# Tspan2 Tetraspanin-2 in Rattus norvegicus [Q9JJW1]

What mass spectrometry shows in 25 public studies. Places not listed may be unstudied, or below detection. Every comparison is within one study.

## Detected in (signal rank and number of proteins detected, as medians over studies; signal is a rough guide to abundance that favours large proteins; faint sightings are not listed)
spinal dorsal horn — no. 650 of 1700 (1 study)
cerebral cortex — no. 1000 of 3900 (1 study)
lateral septum — no. 1300 of 3800 (1 study)
brain — no. 1300 of 3400 (6 studies, 840 to 1800)
trigeminal ganglion — no. 1500 of 4800 (1 study)
hippocampus — no. 1800 of 5600 (5 studies, 1100 to 4300)
nucleus accumbens — no. 1900 of 5900 (2 studies, 1600 to 2300)
spinal cord — no. 1900 of 5500 (4 studies, 430 to 3300)
neocortex — no. 2000 of 3300 (1 study)
frontal cortex — no. 2600 of 4800 (1 study)
cerebellar white matter — no. 3300 of 4900 (1 study)

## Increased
spontaneously hypertensive vs Wistar Kyoto rats, both 30 weeks old — frontal cortex of 30-week-old rats — 1.6× (n=4)

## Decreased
angiotumoroid (tumor cells plus microvascular fragments) vs microvascular fragment spheroid — angiotumoroids of primary rat breast tumor cells co-cultured with adipose-derived microvascular fragments in low-attachment culture vs spheroids of rat adipose-derived microvascular fragments grown in low-attachment culture — quantified only in MVF spheroid (n=4)
NHE6 knockout vs wild type — hippocampus of 8.5-month-old male rats — 2.7× (n=7)

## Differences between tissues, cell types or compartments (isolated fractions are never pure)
synaptic vesicle fraction vs synaptosome fraction — Rattus norvegicus brain — 6.2× higher (n=3)